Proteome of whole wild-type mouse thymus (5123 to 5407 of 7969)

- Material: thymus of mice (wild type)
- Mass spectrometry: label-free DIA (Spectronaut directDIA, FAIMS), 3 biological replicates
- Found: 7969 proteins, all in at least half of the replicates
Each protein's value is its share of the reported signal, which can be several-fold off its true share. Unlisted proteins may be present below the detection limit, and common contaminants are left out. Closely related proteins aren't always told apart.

Arhgap11a (Rho GTPase-activating protein 11A): 7.7 ppm; Faim (Fas apoptotic inhibitory molecule 1): 7.7 ppm; Rapgef6 (Rap guanine nucleotide exchange factor (GEF) 6): 7.7 ppm; Rps6ka2 (Ribosomal protein S6 kinase alpha-2): 7.7 ppm; Ppt2 (Lysosomal thioesterase PPT2): 7.7 ppm; Nrp1 (Neuropilin-1): 7.7 ppm; Telo2 (Telomere length regulation protein TEL2 homolog): 7.7 ppm; Bcs1l (Mitochondrial chaperone BCS1): 7.7 ppm; Tsen34 (tRNA-splicing endonuclease subunit Sen34): 7.6 ppm; Tmem263 (Transmembrane protein 263): 7.6 ppm; Slc30a5 (Proton-coupled zinc antiporter SLC30A5): 7.6 ppm; Tbc1d22a (TBC1 domain family member 22A): 7.6 ppm; Fam114a1 (Protein Noxp20): 7.6 ppm; Yju2 (Splicing factor YJU2): 7.6 ppm; Epc1 (Enhancer of polycomb homolog 1): 7.6 ppm; Zmynd11 (Zinc finger MYND domain-containing protein 11): 7.6 ppm; Ncf2 (Neutrophil cytosol factor 2): 7.6 ppm.
Abhd6 (Monoacylglycerol lipase ABHD6): 7.6 ppm; Arfip2 (Arfaptin-2): 7.6 ppm; Tmem63a (Mechanosensitive cation channel TMEM63A): 7.6 ppm; Katna1 (Katanin p60 ATPase-containing subunit A1): 7.6 ppm; Ciz1 (CDKN1A interacting zinc finger protein 1): 7.6 ppm; Ints6l (Integrator complex subunit 6-like): 7.6 ppm; Dgcr2 (Integral membrane protein DGCR2/IDD): 7.6 ppm, seen in 2 of 3; Golga3 (Golgin subfamily A member 3): 7.6 ppm; Nsun6 (tRNA (cytosine(72)-C(5))-methyltransferase NSUN6): 7.6 ppm; Abhd17b (Alpha/beta hydrolase domain-containing protein 17B): 7.6 ppm; Prmt6 (Protein arginine N-methyltransferase 6): 7.6 ppm; Szrd1 (SUZ RNA-binding domain-containing): 7.6 ppm; Dgkd (Diacylglycerol kinase delta): 7.6 ppm; Gle1 (mRNA export factor GLE1): 7.6 ppm; Upp1 (Uridine phosphorylase 1): 7.6 ppm; Trim26 (Tripartite motif-containing protein 26): 7.6 ppm; Kdm1b (Lysine-specific histone demethylase 1B): 7.6 ppm.
Ssh3 (Protein phosphatase Slingshot homolog 3): 7.5 ppm; Stam2 (Signal transducing adapter molecule 2): 7.5 ppm; Smg9 (Nonsense-mediated mRNA decay factor SMG9): 7.5 ppm; Fam120c (Constitutive coactivator of PPAR-gamma-like protein 2): 7.5 ppm; Rcn3 (Reticulocalbin-3): 7.5 ppm; Zzef1 (Zinc finger ZZ-type and EF-hand domain-containing protein 1): 7.5 ppm; Pofut2 (GDP-fucose protein O-fucosyltransferase 2): 7.5 ppm; Hmbox1 (Homeobox-containing protein 1): 7.5 ppm; Rrp7a (Ribosomal RNA-processing protein 7 homolog A): 7.5 ppm; Kank2 (KN motif and ankyrin repeat domain-containing protein 2): 7.5 ppm; Myh6 (Myosin-6): 7.5 ppm; Zfp217 (Zinc finger protein 217): 7.5 ppm; Elmod2 (ELMO domain-containing protein 2): 7.5 ppm; Dpp8 (Dipeptidyl peptidase 8): 7.5 ppm; Asns (Asparagine synthetase [glutamine-hydrolyzing]): 7.5 ppm; Sp2 (Transcription factor Sp2): 7.5 ppm; Kat5 (Histone acetyltransferase KAT5): 7.5 ppm.
Fuom (Fucose mutarotase): 7.5 ppm; Ei24 (Etoposide-induced protein 2.4): 7.5 ppm; Isg20l2 (Interferon-stimulated 20 kDa exonuclease-like 2): 7.5 ppm; Fbxo7 (F-box only protein 7): 7.5 ppm; Cox16 (Cytochrome c oxidase assembly protein COX16 homolog, mitochondrial): 7.5 ppm; Ddx59 (Probable ATP-dependent RNA helicase DDX59): 7.5 ppm; Atp11a (Phospholipid-transporting ATPase IH): 7.5 ppm; Uqcc5 (Ubiquinol-cytochrome c reductase complex assembly factor 5): 7.5 ppm; Tmf1 (TATA element modulatory factor): 7.5 ppm; Mprip (Myosin phosphatase Rho-interacting protein): 7.5 ppm; Pik3ca (Phosphatidylinositol 4,5-bisphosphate 3-kinase catalytic subunit alpha isoform): 7.5 ppm; Thnsl2 (Threonine synthase-like 2): 7.5 ppm; Zer1 (Protein zer-1 homolog): 7.5 ppm; Dennd1c (DENN domain-containing protein 1C): 7.4 ppm; Cep131 (Centrosomal protein of 131 kDa): 7.4 ppm; Nhlrc3 (NHL repeat-containing protein 3): 7.4 ppm; Dlg3 (Disks large homolog 3): 7.4 ppm.
Eif4e3 (Eukaryotic translation initiation factor 4E type 3): 7.4 ppm, seen in 2 of 3; Mbd1 (Methyl-CpG-binding domain protein 1): 7.4 ppm; Ppp1r11 (E3 ubiquitin-protein ligase PPP1R11): 7.4 ppm; Cryzl2 (Quinone oxidoreductase-like protein 2): 7.4 ppm; Dhx33 (ATP-dependent RNA helicase DHX33): 7.4 ppm; Ing4 (Inhibitor of growth protein 4): 7.4 ppm; Grsf1 (G-rich sequence factor 1): 7.4 ppm; Klhdc7a (Kelch domain-containing protein 7A): 7.4 ppm; Prkd3 (Serine/threonine-protein kinase D3): 7.4 ppm; Ccna2 (Cyclin-A2): 7.4 ppm; Fmo2 (Dimethylaniline monooxygenase [N-oxide-forming] 2): 7.4 ppm; Nfatc3 (Nuclear factor of activated T-cells, cytoplasmic 3): 7.4 ppm; Agpat2 (1-acyl-sn-glycerol-3-phosphate acyltransferase beta): 7.4 ppm; Fcho2 (F-BAR domain only protein 2): 7.3 ppm; Cep57 (Centrosomal protein of 57 kDa): 7.3 ppm; Dicer1 (Endoribonuclease Dicer): 7.3 ppm; Fdx2 (Ferredoxin-2, mitochondrial): 7.3 ppm.
Tmtc3 (Protein O-mannosyl-transferase TMTC3): 7.3 ppm; Ankrd28 (Serine/threonine-protein phosphatase 6 regulatory ankyrin repeat subunit A): 7.3 ppm; Mmab (Corrinoid adenosyltransferase MMAB): 7.3 ppm; Gde1 (Glycerophosphodiester phosphodiesterase 1): 7.3 ppm; Ankzf1 (tRNA endonuclease ANKZF1): 7.3 ppm; Itch (E3 ubiquitin-protein ligase Itchy): 7.3 ppm; Med18 (Mediator of RNA polymerase II transcription subunit 18): 7.3 ppm; Kifbp (KIF-binding protein): 7.3 ppm; Med13 (Mediator of RNA polymerase II transcription subunit 13): 7.3 ppm; Trabd (TraB domain-containing protein): 7.3 ppm; Uimc1 (BRCA1-A complex subunit RAP80): 7.3 ppm; Btd (Biotinidase): 7.3 ppm; Smc6 (Structural maintenance of chromosomes protein 6): 7.3 ppm; Tmem106b (Transmembrane protein 106B): 7.3 ppm; Il2rg (Cytokine receptor common subunit gamma): 7.3 ppm; Kifap3 (Kinesin-associated protein 3): 7.3 ppm; Ccdc59 (Thyroid transcription factor 1-associated protein 26): 7.3 ppm.
Mtpap (Poly(A) RNA polymerase, mitochondrial): 7.3 ppm; Spata13 (Spermatogenesis-associated protein 13): 7.3 ppm; Zmym3 (Zinc finger MYM-type protein 3): 7.2 ppm; Scarb1 (Scavenger receptor class B member 1): 7.2 ppm; Med16 (Mediator of RNA polymerase II transcription subunit 16): 7.2 ppm; Mrpl32 (Large ribosomal subunit protein bL32m): 7.2 ppm; Limch1 (LIM and calponin homology domains-containing protein 1): 7.2 ppm; Dhps (Deoxyhypusine synthase): 7.2 ppm; Tmco6 (Transmembrane and coiled-coil domain-containing protein 6): 7.2 ppm; Cep41 (Centrosomal protein of 41 kDa): 7.2 ppm; Csnk1g1 (Casein kinase I isoform gamma-1): 7.2 ppm; Cfi (Complement factor I): 7.2 ppm; Cytip (Cytohesin-interacting protein): 7.2 ppm; Taf1 (Transcription initiation factor TFIID subunit 1): 7.2 ppm; Atp6v0c (V-type proton ATPase 16 kDa proteolipid subunit c): 7.2 ppm; Pms1 (PMS1 homolog 1, mismatch repair system component): 7.2 ppm; Ndufaf3 (NADH dehydrogenase [ubiquinone] 1 alpha subcomplex assembly factor 3): 7.2 ppm.
Hmox1 (Heme oxygenase 1): 7.2 ppm; Capn7 (Calpain-7): 7.2 ppm; Cadm1 (Cell adhesion molecule 1): 7.2 ppm; Hspa13 (Heat shock 70 kDa protein 13): 7.2 ppm; Diaph2 (Protein diaphanous homolog 2): 7.2 ppm; Hspb8 (Heat shock protein beta-8): 7.2 ppm; Enpp5 (Ectonucleotide pyrophosphatase/phosphodiesterase family member 5): 7.2 ppm; Rab33b (Ras-related protein Rab-33B): 7.2 ppm; Acyp2 (Acylphosphatase-2): 7.2 ppm; Gcfc2 (Intron Large complex component GCFC2): 7.2 ppm; Znf787 (Zinc finger protein 787): 7.2 ppm; Zswim8 (Zinc finger SWIM domain-containing protein 8): 7.2 ppm; Mrpl10 (Large ribosomal subunit protein uL10m): 7.2 ppm; Q8R3Y5 (Uncharacterized protein C19orf47 homolog): 7.2 ppm; Gimap8 (GTPase IMAP family member 8): 7.2 ppm; Ccnb2 (G2/mitotic-specific cyclin-B2): 7.2 ppm; Knstrn (Small kinetochore-associated protein): 7.2 ppm.
Crip3 (Cysteine-rich protein 3): 7.2 ppm; Ciao3 (Cytosolic iron-sulfur assembly component 3): 7.2 ppm; Pex3 (Peroxisomal biogenesis factor 3): 7.1 ppm; Urb1 (Nucleolar pre-ribosomal-associated protein 1): 7.1 ppm; Timm29 (Mitochondrial import inner membrane translocase subunit Tim29): 7.1 ppm; Ddx11 (ATP-dependent DNA helicase DDX11): 7.1 ppm; Cdk19 (Cyclin-dependent kinase 19): 7.1 ppm; Inpp4b (Type II inositol 3,4-bisphosphate 4-phosphatase): 7.1 ppm; Slc22a3 (Solute carrier family 22 member 3): 7.1 ppm, seen in 2 of 3; Bag2 (BAG family molecular chaperone regulator 2): 7.1 ppm; Map4k2 (Mitogen-activated protein kinase kinase kinase kinase 2): 7.1 ppm; Lgals8 (Galectin-8): 7.1 ppm; Cdkn2aipnl (CDKN2AIP N-terminal-like protein): 7.1 ppm; Nkiras2 (NF-kappa-B inhibitor-interacting Ras-like protein 2): 7.1 ppm; Ube2s (Ubiquitin-conjugating enzyme E2 S): 7.1 ppm; Bmi1 (Polycomb complex protein BMI-1): 7.1 ppm, seen in 2 of 3; Dffb (DNA fragmentation factor subunit beta): 7.1 ppm.
Pard3 (Partitioning defective 3 homolog): 7.1 ppm; Asf1a (Histone chaperone ASF1A): 7.1 ppm; Gnpat (Dihydroxyacetone phosphate acyltransferase): 7.1 ppm; Blk (Tyrosine-protein kinase Blk): 7.1 ppm, seen in 2 of 3; Cygb (Cytoglobin): 7 ppm; Nom1 (Nucleolar MIF4G domain-containing protein 1): 7 ppm; Kiaa2013 (Uncharacterized protein KIAA2013): 7 ppm; Nedd1 (Protein NEDD1): 7 ppm; Lig4 (DNA ligase 4): 7 ppm; Cog2 (Conserved oligomeric Golgi complex subunit 2): 7 ppm; Rabep1 (Rab GTPase-binding effector protein 1): 7 ppm; Smyd3 (Histone-lysine N-methyltransferase SMYD3): 7 ppm; Rnpc3 (RNA-binding region-containing protein 3): 7 ppm; Mrps11 (Small ribosomal subunit protein uS11m): 7 ppm; Zdhhc20 (Palmitoyltransferase ZDHHC20): 7 ppm; Uaca (Uveal autoantigen with coiled-coil domains and ankyrin repeats): 7 ppm; Tcp11l2 (T-complex protein 11-like protein 2): 7 ppm.
Kif3a (Kinesin-like protein KIF3A): 7 ppm; Exoc3l4 (Exocyst complex component 3-like protein 4): 7 ppm; Synpo (Synaptopodin): 7 ppm; Aasdhppt (L-aminoadipate-semialdehyde dehydrogenase-phosphopantetheinyl transferase): 7 ppm; Mtmr9 (Myotubularin-related protein 9): 7 ppm; Ppcdc (Phosphopantothenoylcysteine decarboxylase): 7 ppm; Slc27a3 (Long-chain fatty acid transport protein 3): 7 ppm; Sp140 (Sp140 nuclear body protein): 7 ppm; Kansl1l (KAT8 regulatory NSL complex subunit 1-like protein): 7 ppm; Gstm5 (Glutathione S-transferase Mu 5): 7 ppm; Msmo1 (Methylsterol monooxygenase 1): 7 ppm; Klc3 (Kinesin light chain 3): 7 ppm; Slc2a3 (Solute carrier family 2, facilitated glucose transporter member 3): 7 ppm; Sos2 (Son of sevenless homolog 2): 7 ppm; Mapk8 (Mitogen-activated protein kinase 8): 7 ppm, seen in 2 of 3; Dnajc6 (Auxilin): 7 ppm; Kmt2a (Histone-lysine N-methyltransferase 2A): 6.9 ppm.
Pglyrp2 (N-acetylmuramoyl-L-alanine amidase): 6.9 ppm; Mast4 (Microtubule-associated serine/threonine-protein kinase 4): 6.9 ppm; Scaf1 (Splicing factor, arginine/serine-rich 19): 6.9 ppm; Pbx2 (Pre-B-cell leukemia transcription factor 2): 6.9 ppm; Zbtb9 (Zinc finger and BTB domain-containing protein 9): 6.9 ppm; Bspry (B box and SPRY domain-containing protein): 6.9 ppm; Hspa12b (Heat shock 70 kDa protein 12B): 6.9 ppm; Lias (Lipoyl synthase, mitochondrial): 6.9 ppm; Dnaja4 (DnaJ homolog subfamily A member 4): 6.9 ppm; Gm2663 (Predicted gene 2663): 6.9 ppm, seen in 2 of 3; Fahd2a (Oxaloacetate tautomerase Fahd2a, mitochondrial): 6.9 ppm; Dnase2 (Deoxyribonuclease-2-alpha): 6.9 ppm; Ralgps2 (Ras-specific guanine nucleotide-releasing factor RalGPS2): 6.9 ppm; Kif23 (Kinesin-like protein KIF23): 6.9 ppm; Zfp91 (E3 ubiquitin-protein ligase ZFP91): 6.9 ppm; Marchf5 (E3 ubiquitin-protein ligase MARCHF5): 6.9 ppm; Acbd6 (Acyl-CoA-binding domain-containing protein 6): 6.9 ppm.
Rfxap (Regulatory factor X-associated protein): 6.9 ppm; Lamtor5 (Ragulator complex protein LAMTOR5): 6.9 ppm; Rad54l2 (Helicase ARIP4): 6.9 ppm; Nepro (Nucleolus and neural progenitor protein): 6.9 ppm; Atp11c (Phospholipid-transporting ATPase 11C): 6.9 ppm; Ttc7a (Tetratricopeptide repeat protein 7A): 6.8 ppm; Urah (5-hydroxyisourate hydrolase): 6.8 ppm; Dtnb (Dystrobrevin beta): 6.8 ppm; Aplf (Aprataxin and PNK-like factor): 6.8 ppm; Nadk2 (NAD kinase 2, mitochondrial): 6.8 ppm; Plod3 (Multifunctional procollagen lysine hydroxylase and glycosyltransferase LH3): 6.8 ppm; Parl (Presenilin-associated rhomboid-like protein, mitochondrial): 6.8 ppm; Tdp2 (Tyrosyl-DNA phosphodiesterase 2): 6.8 ppm; Taf3 (Transcription initiation factor TFIID subunit 3): 6.8 ppm; Ddx3y (ATP-dependent RNA helicase DDX3Y): 6.8 ppm, seen in 2 of 3; Birc5 (Baculoviral IAP repeat-containing protein 5): 6.8 ppm; Sgsh (Heparan N-sulfatase): 6.8 ppm.
Pex14 (Peroxisomal membrane protein PEX14): 6.8 ppm; Ncf4 (Neutrophil cytosol factor 4): 6.8 ppm; Haus7 (HAUS augmin-like complex subunit 7): 6.8 ppm; Slamf1 (Signaling lymphocytic activation molecule): 6.8 ppm; Cst6 (Cystatin E/M): 6.8 ppm; Cks1b (Cyclin-dependent kinases regulatory subunit 1): 6.8 ppm; Lrrfip2 (Leucine-rich repeat flightless-interacting protein 2): 6.8 ppm; Ino80b (INO80 complex subunit B): 6.8 ppm; L3mbtl3 (Lethal(3)malignant brain tumor-like protein 3): 6.8 ppm; Vtn (Vitronectin): 6.8 ppm; Smim8 (Small integral membrane protein 8): 6.8 ppm; Mief1 (Mitochondrial dynamics protein MID51): 6.8 ppm; Tmed8 (Protein TMED8): 6.8 ppm; Tyk2 (Non-receptor tyrosine-protein kinase TYK2): 6.8 ppm; Rsl24d1 (Probable ribosome biogenesis protein RLP24): 6.8 ppm; Tmx4 (Thioredoxin-related transmembrane protein 4): 6.8 ppm; Nmnat3 (Nicotinamide/nicotinic acid mononucleotide adenylyltransferase 3): 6.8 ppm.
Serping1 (Plasma protease C1 inhibitor): 6.8 ppm; Pde2a (cGMP-dependent 3',5'-cyclic phosphodiesterase): 6.8 ppm; Selenos (Selenoprotein S): 6.7 ppm; Nfxl1 (Nuclear transcription factor, X-box binding-like 1): 6.7 ppm; Dennd1a (DENN domain-containing protein 1A): 6.7 ppm; Itsn1 (Intersectin-1): 6.7 ppm; Zfp809 (Zinc finger protein 809): 6.7 ppm; Gpld1 (Phosphatidylinositol-glycan-specific phospholipase D): 6.7 ppm; Ak6 (Adenylate kinase isoenzyme 6): 6.7 ppm; Golph3l (Golgi phosphoprotein 3-like): 6.7 ppm; Tor1b (Torsin-1B): 6.7 ppm; Haus5 (HAUS augmin-like complex subunit 5): 6.7 ppm; Trub1 (Pseudouridylate synthase TRUB1): 6.7 ppm; Cdh3 (Cadherin-3): 6.7 ppm; Pik3cb (Phosphatidylinositol 4,5-bisphosphate 3-kinase catalytic subunit beta isoform): 6.7 ppm; Polr1d (DNA-directed RNA polymerases I and III subunit RPAC2): 6.7 ppm; Far1 (Fatty acyl-CoA reductase 1): 6.7 ppm.
Wdfy2 (WD repeat and FYVE domain-containing protein 2): 6.7 ppm; Med15 (Mediator of RNA polymerase II transcription subunit 15): 6.7 ppm; Plscr3 (Phospholipid scramblase 3): 6.7 ppm; Hsbp1 (Heat shock factor-binding protein 1): 6.7 ppm, seen in 2 of 3; Otulin (Ubiquitin thioesterase otulin): 6.7 ppm; Cbx4 (E3 SUMO-protein ligase CBX4): 6.7 ppm; Bloc1s2 (Biogenesis of lysosome-related organelles complex 1 subunit 2): 6.7 ppm; Txndc15 (Thioredoxin domain-containing protein 15): 6.7 ppm; Akap1 (A-kinase anchor protein 1, mitochondrial): 6.7 ppm; Ces2g (Carboxylic ester hydrolase): 6.7 ppm; Trmt61a (tRNA (adenine(58)-N(1))-methyltransferase catalytic subunit TRMT61A): 6.7 ppm; Shfl (Shiftless antiviral inhibitor of ribosomal frameshifting protein homolog): 6.7 ppm; Tuba8 (Tubulin alpha-8 chain): 6.7 ppm; Retn (Resistin): 6.6 ppm; Poglut3 (Protein O-glucosyltransferase 3): 6.6 ppm; Ak1 (Adenylate kinase isoenzyme 1): 6.6 ppm; Hax1 (HCLS1-associated protein X-1): 6.6 ppm.
Q9CYI0 (Protein Njmu-R1): 6.6 ppm; H2-Eb2 (Histocompatibility 2, class II antigen E beta2): 6.6 ppm; Tacc2 (Transforming acidic coiled-coil-containing protein 2): 6.6 ppm; Rbp4 (Retinol-binding protein 4): 6.6 ppm; Paxip1 (PAX-interacting protein 1): 6.6 ppm; Tnrc6b (Trinucleotide repeat-containing gene 6B protein): 6.6 ppm; Sfxn5 (Sideroflexin-5): 6.6 ppm; C8a (Complement component C8 alpha chain): 6.6 ppm; Pi4kb (Phosphatidylinositol 4-kinase beta): 6.6 ppm; Gosr2 (Golgi SNAP receptor complex member 2): 6.6 ppm; Smg8 (Nonsense-mediated mRNA decay factor SMG8): 6.6 ppm; Arhgef12 (Rho guanine nucleotide exchange factor 12): 6.6 ppm; Ctu1 (Cytoplasmic tRNA 2-thiolation protein 1): 6.6 ppm.